== Change in pig kidney perfusate metabolites over 4 h of normothermic perfusion of control kidneys ==

Pig kidneys were flushed with cold preservation solution and then immediately perfused ex situ at body temperature with a red blood cell-based fluid. The perfusate after 4 h is compared with the fluid sampled before the kidney was connected.

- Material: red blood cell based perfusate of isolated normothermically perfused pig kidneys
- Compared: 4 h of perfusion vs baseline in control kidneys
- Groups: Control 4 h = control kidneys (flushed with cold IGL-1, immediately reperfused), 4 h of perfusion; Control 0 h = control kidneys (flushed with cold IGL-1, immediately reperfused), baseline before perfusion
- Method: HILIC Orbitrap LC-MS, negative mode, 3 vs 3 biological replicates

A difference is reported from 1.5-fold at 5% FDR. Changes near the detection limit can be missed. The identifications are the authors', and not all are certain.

Of 19 compounds compared, 16 were higher and 1 lower in “Control 4 h” than in “Control 0 h”.

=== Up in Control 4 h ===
Molecule	Factor	Replicates agreeing
Methionine	140x	3/3
Serine	61x	3/3
Tryptophan	61x	3/3
Threonine	50x	3/3
Asparagine	45x	3/3
Phenylalanine	45x	3/3
Tyrosine	44x	3/3
Leucine or Isoleucine	32x	3/3
Valine	23x	3/3
Proline	20x	3/3
Alanine	13x	3/3
Ornithine	11x	3/3
Lactic acid	10x	3/3
Glycine	9.9x	3/3
Lysine	7.2x	3/3
Arginine	3.6x	3/3

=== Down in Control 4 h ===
Molecule	Factor	Replicates agreeing
Glutamine	13x	3/3

Nearly all amino acids accumulate, some from almost undetectable starting levels, with methionine, serine and tryptophan rising most. Glutamine falls, in keeping with the kidney's heavy use of glutamine. Red blood cells in the circuit also metabolize, so part of the change, especially the rise in lactate, may not come from the kidney.